## MBD3 – MBD domain-containing protein, Gallus gallus

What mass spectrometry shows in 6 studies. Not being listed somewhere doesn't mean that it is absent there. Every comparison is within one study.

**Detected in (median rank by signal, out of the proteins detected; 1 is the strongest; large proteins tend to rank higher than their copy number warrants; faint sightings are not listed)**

- midbrain [#1400 of 5800 (1 study)]
- chondrogenic micromass culture [#1700 of 5900 (1 study)]
- DT40 cells [#1700 of 5100 (2 studies, 1200 to 2100)]
- brain [#3000 of 6300 (1 study)]
- bursa of Fabricius (Gallus gallus with Reticuloendotheliosis virus) [#3300 of 5600 (1 study)]

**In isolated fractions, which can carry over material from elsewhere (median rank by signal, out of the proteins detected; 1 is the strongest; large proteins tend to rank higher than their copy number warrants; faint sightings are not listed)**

- DT40 cells, chromatin [#320 of 4200 (1 study)]

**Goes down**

- day 15 vs day 1 of chondrogenic culture — chondrogenic micromass cultures from chicken embryonic limb bud chondroprogenitor cells — 11x (n=3)
- day 6 vs day 1 of chondrogenic culture — chondrogenic micromass cultures from chicken embryonic limb bud chondroprogenitor cells — 6.7x (n=3)